Title: AP2M1 AP-2 complex subunit mu, Sus scrofa

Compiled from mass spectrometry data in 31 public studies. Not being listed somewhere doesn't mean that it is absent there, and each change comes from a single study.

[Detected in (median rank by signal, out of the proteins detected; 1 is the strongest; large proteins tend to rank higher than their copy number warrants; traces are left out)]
- caudate nucleus	#150 of 5100 (1 study)
- cerebral cortex	#200 of 4600 (1 study)
- pituitary gland	#460 of 6400 (1 study)
- kidney	#420 of 3300 (1 study)
- glomerulus	#300 of 1400 (1 study)
- anterior pituitary cells	#870 of 6400 (1 study)
- stomach fundus	#540 of 2400 (1 study)
- pancreatic ductal organoids	#1100 of 8300 (1 study)
- liver	#770 of 3700 (2 studies, 590 to 940)
- lung	#940 of 4600 (1 study)
- cecum	#880 of 3500 (1 study)
- lung lower lobe	#860 of 3200 (1 study)
- pancreas	#1200 of 6500 (2 studies, 810 to 1600)
- right atrium	#1200 of 5200 (1 study)
- right ventricle	#1200 of 5000 (1 study)
- left ventricle	#1200 of 5000 (1 study)
- airway leukocytes	#820 of 2400 (1 study)
- lung upper lobe	#900 of 2900 (1 study)
- lung	#1100 of 4200 (2 studies, 720 to 1500)
- left atrium	#1200 of 5200 (1 study)
- proximal colon	#1000 of 3500 (1 study)
- artery	#830 of 2100 (1 study)
- breast	#870 of 2200 (1 study)
- jejunum	#700 of 1300 (1 study)
- jejunum (Sus scrofa domesticus with Porcine epidemic diarrhea virus)	#700 of 1300 (1 study)
- longissimus dorsi muscle	#1400 of 5100 (1 study)
- jejunum	#1200 of 3500 (1 study)
- ileum	#1300 of 3300 (1 study)
- small intestine submucosa	#820 of 1300 (1 study)
- peripheral blood mononuclear cells	#1200 of 2800 (1 study)
- duodenum	#1400 of 3500 (1 study)
- granulosa cells	#1400 of 3700 (2 studies, 1200 to 1700)
- distal colon	#1400 of 3200 (1 study)
- heart	#1200 of 2400 (1 study)
- stomach pylorus	#1500 of 3000 (1 study)
- oocytes	#1100 of 1700 (1 study)
- endometrium	#1900 of 5100 (1 study)
- skeletal muscle	#1900 of 3000 (1 study)
- heart left ventricle	#2000 of 3500 (1 study)

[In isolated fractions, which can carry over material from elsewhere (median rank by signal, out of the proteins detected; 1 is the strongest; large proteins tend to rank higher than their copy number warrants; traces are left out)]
- liver, microsomes	#110 of 1800 (1 study)
- liver, microsomes	#340 of 1600 (1 study)
- gastric parietal cells, tubulovesicles	#440 of 2400 (1 study)
- artery, decellularized extracellular matrix	#620 of 2400 (1 study)